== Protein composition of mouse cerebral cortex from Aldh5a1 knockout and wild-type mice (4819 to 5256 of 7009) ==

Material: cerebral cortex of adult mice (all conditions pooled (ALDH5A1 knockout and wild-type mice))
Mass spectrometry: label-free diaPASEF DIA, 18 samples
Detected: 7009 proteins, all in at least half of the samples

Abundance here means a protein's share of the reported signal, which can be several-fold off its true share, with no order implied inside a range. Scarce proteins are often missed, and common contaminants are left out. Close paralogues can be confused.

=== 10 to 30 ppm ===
2900026A02Rik [A0A1B0GR85]
Aars2 [Q14CH7]
Abcb6 [Q9DC29]
Abcb9 [Q9JJ59]
Abhd13 [Q80UX8]
Abhd3 [Q91ZH7]
Acad11 [Q80XL6]
Acad12 [D3Z7X0]
Ache [P21836]
Actl6a [Q9Z2N8]
Adora1 [Q60612]
Afg1l [Q3V384]
Agps [Q8C0I1]
Akap8l [Q9R0L7]
Aktip [Q64362]
Anapc13 [Q8R034]
Anapc5 [Q8BTZ4]
Anapc7 [Q9WVM3]
Angel2 [Q8K1C0]
Ankrd44 [B2RXR6]
Ap4m1 [Q9JKC7]
Apoc1 [P34928]
Arhgap25 [Q8BYW1]
Arhgef17 [Q80U35]
Arhgef26 [D3YYY8]
Arhgef4 [Q7TNR9]
Arl13b [Q640N2]
Atg16l1 [Q8C0J2]
Atg2a [Q6P4T0]
Atl3 [Q91YH5]
Atxn1 [P54254]
Bbs5 [Q9CZQ9]
Bcas2 [Q9D287]
Bccip [Q9CWI3]
Bet1 [O35623]
Bnip3 [O55003]
Bok [O35425]
Borcs6 [Q9D6W8]
C3 [P01027]
Cacna1i [E9Q7P2]
Caly [Q9DCA7]
Camkmt [Q3U2J5]
Cars2 [Q8BYM8]
Caskin2 [Q8VHK1]
Cav2 [Q9WVC3]
Ccdc28a [G3UX80]
Ccdc51 [Q3URS9]
Ccdc85a [E0CX32]
Ccdc85c [E9Q6B2]
Ccdc97 [Q9DBT3]
Ccm2 [Q8K2Y9]
Cd38 [P56528]
Cdc16 [Q8R349]
Cdc27 [A2A6Q5]
Cdc42bpa [A0A1D5RLQ9]
Cdh4 [P39038]
Cdk19 [Q8BWD8]
Cert1 [Q9EQG9]
Chadl [E9Q7T7]
Chchd2 [Q9D1L0]
Cisd2 [Q9CQB5]
Clcc1 [Q99LI2]
Cldn10 [Q9Z0S6]
Clgn [P52194]
Cnot10 [Q8BH15]
Cnot4 [Q8BT14]
Cog2 [Q921L5]
Cog6 [A0A0R4J0L5]
Coq8a [Q60936]
Coq8b [Q566J8]
Cpeb4 [Q7TN98]
Cracd [Q5PR69]
Crnkl1 [P63154]
Csk [P41241]
Csmd2 [V9GX34]
Ctif [Q6PEE2]
Ctnnbip1 [Q9JJN6]
Cuedc1 [Q8R3V6]
Cux1 [P53564]
Cyp4x1 [Q6A152]
Cyth1 [Q9QX11]
Daam2 [Q80U19]
Dab1 [P97318]
Dab2 [P98078]
Dbr1 [Q923B1]
Dcaf5 [Q80T85]
Ddrgk1 [Q80WW9]
Decr2 [Q9WV68]
Dennd5b [A2RSQ0]
Depdc5 [P61460]
Dgcr8 [Q9EQM6]
Dglucy [Q8BH86]
Dguok [Q9QX60]
Dhcr24 [Q8VCH6]
Dhrs13 [Q5SS80]
Dhx36 [Q8VHK9]
Diablo [Q9JIQ3]
Dixdc1 [Q80Y83]
Dkc1 [Q9ESX5]
Dnajc13 [D4AFX7]
Dnajc19 [Q9CQV7]
Dnajc27 [Q8CFP6]
Dock10 [Q8BZN6]
Dohh [Q99LN9]
Dop1b [Q3UHQ6]
Dpf2 [Q61103]
Dpp9 [Q8BVG4]
Drap1 [Q9D6N5]
Dynlt1 [P51807]
Eeig1 [Q78T81]
Elapor1 [A0A0A0MQC6]
Enpp4 [Q8BTJ4]
Ero1a [Q8R180]
Esam [Q925F2]
Exosc8 [Q9D753]
Faap100 [A2ACJ2]
Fam120b [Q6RI63]
Fam174a [Q9D3L0]
Fam91a1 [Q3UVG3]
Fat3 [Q8BNA6]
Fbln1 [Q08879]
Fbxl18 [E9PYR1]
Fcho1 [Q8K285]
Fkbp10 [Q61576]
Fkbp5 [Q64378]
Flnc [Q8VHX6]
Fmn2 [Q9JL04]
Fmo1 [P50285]
Folh1 [O35409]
Foxg1 [Q60987]
Foxj3 [Q8BUR3]
Frmd8 [Q3UFK8]
Galk2 [Q68FH4]
Galns [Q571E4]
Gbf1 [Q6DFZ1]
Gemin4 [Q6P6L6]
Gemin5 [Q8BX17]
Gfm2 [Q8R2Q4]
Ggact [Q923B0]
Ggh [Q9Z0L8]
Ghitm [Q91VC9]
Gigyf1 [Q99MR1]
Glmn [Q8BZM1]
Gna12 [P27600]
Gpr37 [Q9QY42]
Grid2 [Q61625]
Grip1 [Q925T6]
Grip2 [G3XA20]
Grk6 [O70293]
Gstt1 [Q64471]
Gtdc1 [Q8BW56]
Gtf3c1 [Q8K284]
Gyg1 [V9GX26]
Hacd2 [Q9D3B1]
Hapln4 [Q80WM4]
Hat1 [Q8BY71]
Hcls1 [P49710]
Hdac3 [O88895]
Hemk2 [Q6SKR2]
Hgh1 [Q8C3I8]
Hgsnat [Q3UDW8]
Hmbs [P22907]
Hmg20a [Q9DC33]
Hs6st1 [Q9QYK5]
Hypk [Q9CR41]
Ift25 [Q9D6H2]
Ilvbl [Q8BU33]
Inpp5b [Q8K337]
Inpp5k [Q8C5L6]
Ipo13 [Q8K0C1]
Irf2bp1 [Q8R3Y8]
Irf2bp2 [E9Q1P8]
Irf2bpl [Q8K3X4]
Itch [Q8C863]
Itga3 [Q62470]
Itga6 [Q61739]
Itpr2 [Q9Z329]
Jcad [Q5DTX6]
Katnb1 [Q8BG40]
Kctd17 [E0CYQ0]
Kctd8 [Q50H33]
Kirrel3 [Q8BR86]
Klc4 [Q9DBS5]
Lage3 [Q9CR70]
Lama1 [P19137]
Ldhd [Q7TNG8]
Lhfpl4 [Q5U4E0]
Lias [Q99M04]
Lmcd1 [Q8VEE1]
Lmf2 [Q8C3X8]
Lpcat3 [Q91V01]
Lrch2 [Q3UMG5]
Lrrc49 [Q91YK0]
Lrrc73 [B2RWC4]
Luzp1 [Q8R4U7]
Lyrm7 [Q9DA03]
Maneal [Q6P1J0]
Map4k5 [Q8BPM2]
Mast3 [Q3U214]
Mavs [Q8VCF0]
Mcam [Q8R2Y2]
Mctp1 [E9PV86]
Med8 [Q9D7W5]
Med9 [Q8VCS6]
Mgrn1 [Q9D074]
Mia2 [Q91ZV0]
Mob2 [Q8VI63]
Mon1b [Q8BMQ8]
Mrpl27 [Q99N92]
Mrpl33 [Q9CQP0]
Mrps25 [Q9D125]
Mrps26 [Q80ZS3]
Mrps6 [P58064]
Msrb2 [Q78J03]
Mtg1 [Q8R2R6]
Mtrex [Q9CZU3]
Mtss2 [Q6P9S0]
Mybbp1a [Q7TPV4]
Nat8l [Q3UGX3]
Natd1 [Q9DBW3]
Ncbp2as2 [A0A0J9YTR2]
Necab3 [Q9D6J4]
Nes [Q6P5H2]
Neu1 [O35657]
Nfyc [P70353]
Nhsl2 [B1AXH1]
Nkiras2 [Q9CR56]
Nolc1 [E9Q5C9]
Nop10 [Q9CQS2]
Nprl2 [Q9WUE4]
Nr2c2 [P49117]
Nrp2 [O35375]
Nsg2 [P47759]
Ntpcr [Q9CQA9]
Nubpl [Q9CWD8]
Nup37 [Q9CWU9]
Nup43 [P59235]
Nvl [Q9DBY8]
Osbpl2 [Q8BX94]
Osbpl9 [A2A8Z1]
Otub2 [Q9CQX0]
Otud4 [B2RRE7]
Otud7b [B2RUR8]
P2rx7 [Q9Z1M0]
Paf1 [Q8K2T8]
Pak6 [Q3ULB5]
Paqr4 [Q9JJE4]
Parva [Q9EPC1]
Pbx2 [O35984]
Pcdha4 [O88689]
Pcdhgb6 [Q91XX4]
Pcdhgc3 [Q91XX1]
Pcif1 [P59114]
Pde10a [Q8CA95]
Pdzd8 [B9EJ80]
Pex12 [Q8VC48]
Pf4 [Q9Z126]
Phactr3 [Q8BYK5]
Phc2 [Q9QWH1]
Phka2 [Q8BWJ3]
Phlpp1 [Q8CHE4]
Phyhd1 [Q9DB26]
Pikfyve [Q9Z1T6]
Pja2 [Q80U04]
Plcb3 [P51432]
Pld2 [P97813]
Plpp1 [Q61469]
Pls1 [Q3V0K9]
Plxna3 [P70208]
Pmch [P56942]
Pofut2 [Q8VHI3]
Ppfibp1 [Q8C8U0]
Ppp1r11 [Q8K1L5]
Ppp1r13b [Q62415]
Ppp1r16b [Q8VHQ3]
Ppp1r37 [Q8BKR5]
Ppp4r4 [Q8C0Y0]
Prkag1 [O54950]
Prmt3 [Q922H1]
Prmt6 [Q6NZB1]
Prmt9 [Q3U3W5]
Prp4k [Q61136]
Prrc2a [Q7TSC1]
Ptk7 [Q8BKG3]
Ptpn5 [P54830]
Ptprk [P35822]
Pus1 [Q9WU56]
Pygl [Q9ET01]
Q3TQI7 (Splicing factor C9orf78 homolog)
Q8VE95 (UPF0598 protein C8orf82 homolog)
Q91WE4 (UPF0729 protein C18orf32 homolog)
Qrsl1 [Q9CZN8]
Rab27a [Q9ERI2]
Rab8a [P55258]
Rabepk [Q8VCH5]
Ralgapa2 [A3KGS3]
Ranbp2 [Q9ERU9]
Rapgef1 [Q3UHC1]
Rapgef6 [B2RUJ6]
Rapgefl1 [Q68EF8]
Rasa2 [P58069]
Rasgrp1 [Q9Z1S3]
Rasip1 [Q3U0S6]
Rbm15b [Q6PHZ5]
Rbmxl1 [Q91VM5]
Rcan2 [Q9JHG2]
Rcbtb1 [A0A0R4J025]
Rdh13 [Q8CEE7]
Rela [Q04207]
Renbp [P82343]
Rgs19 [Q9CX84]
Rims2 [D9HP81]
Rims3 [Q80U57]
Rmnd1 [Q8CI78]
Rnf7 [Q9WTZ1]
Rpa1 [Q8VEE4]
Rps6ka1 [P18653]
Rsl1d1 [Q8BVY0]
Rufy1 [Q8BIJ7]
S100a4 [P07091]
Sash1 [P59808]
Satb2 [Q8VI24]
Scamp2 [Q9ERN0]
Scn8a [A0A0J9YUW5]
Sco1 [Q5SUC9]
Sdf4 [Q61112]
Serpinb1a [Q9D154]
Serpinc1 [P32261]
Sf3a3 [Q9D554]
Sfr1 [Q8BP27]
Shmt1 [P50431]
Slc12a4 [Q9JIS8]
Slc25a16 [Q8C0K5]
Slc26a6 [Q8CIW6]
Slc29a2 [Q61672]
Slc4a1 [P04919]
Slc6a5 [B2RQX9]
Slc6a6 [O35316]
Slc7a3 [P70423]
Slco1c1 [Q9ERB5]
Slitrk2 [Q810C0]
Slitrk3 [Q810B9]
Slitrk4 [Q810B8]
Sltm [Q8CH25]
Smarcal1 [Q8BJL0]
Smarcd2 [Q99JR8]
Smarcd3 [Q6P9Z1]
Smc1a [Q9CU62]
Smim12 [Q78RX3]
Sntb1 [Q99L88]
Sntb2 [Q61235]
Snx9 [Q91VH2]
Soat1 [Q61263]
Speg [E9QQ25]
Spin1 [Q61142]
Sptb [Q3UGX2]
Srsf9 [Q9D0B0]
Ss18l1 [Q8BW22]
Ssbp1 [Q8R2K3]
Sstr2 [P30875]
St3gal5 [O88829]
Stambpl1 [Q76N33]
Stk16 [O88697]
Stk38l [Q7TSE6]
Stk4 [Q9JI11]
Stom [P54116]
Strada [Q3UUJ4]
Stx4 [P70452]
Supt6h [Q62383]
Sv2c [Q69ZS6]
Sybu [Q8BHS8]
Tab2 [Q99K90]
Tac3 [P55099]
Tatdn1 [Q6P8M1]
Tbc1d9 [Q3UYK3]
Tbc1d9b [Q5SVR0]
Tbl1xr1 [Q8BHJ5]
Tcf4 [Q60722]
Telo2 [Q9DC40]
Tesk1 [O70146]
Them6 [Q80ZW2]
Thumpd3 [P97770]
Timm21 [Q8CCM6]
Tle1 [Q62440]
Tle3 [Q08122]
Tm9sf1 [Q9DBU0]
Tmed8 [Q3UHI4]
Tmem120a [Q8C1E7]
Tmem132e [Q6IEE6]
Tmem169 [Q8BG50]
Tmem181a [A0A338P7C9]
Tmem237 [Q3V0J1]
Tmem41b [Q8K1A5]
Tmem47 [Q9JJG6]
Tmem70 [Q921N7]
Tmem87a [Q8BXN9]
Tmem9 [Q9CR23]
Tmtc3 [Q8BRH0]
Tor1aip1 [Q921T2]
Tpgs2 [E9QLP0]
Tpk1 [Q9R0M5]
Tpp1 [O89023]
Tram1l1 [Q8QZR0]
Trmu [Q9DAT5]
Trpm3 [J9SQF3]
Tsc1 [Q9EP53]
Ttc27 [Q8CD92]
Tulp3 [O88413]
Ube3c [Q80U95]
Ubr1 [O70481]
Unc80 [Q8BLN6]
Upf2 [A2AT37]
Uprt [B1AVZ0]
Use1 [Q9CQ56]
Usp11 [Q99K46]
Uvrag [Q8K245]
Vps13d [B1ART1]
Vps33b [P59016]
Vps41 [Q5KU39]
Wasf2 [Q8BH43]
Wdr24 [Q8CFJ9]
Wdr33 [Q8K4P0]
Wwc2 [Q6NXJ0]
Xrn1 [A0A087WQN7]
Yjefn3 [F6W8I0]
Yod1 [Q8CB27]
Ythdf1 [P59326]
Yy1 [Q00899]
Zbtb18 [Q9WUK6]
Zbtb8os [Q505B7]
Zc3h15 [Q3TIV5]
Zcchc8 [Q9CYA6]
Zfand5 [O88878]
Zfand6 [Q9DCH6]
Znf365 [Q8BG89]
Znf385a [Q8VD12]
Znfx1 [Q8R151]
Zwint [Q9CQU5]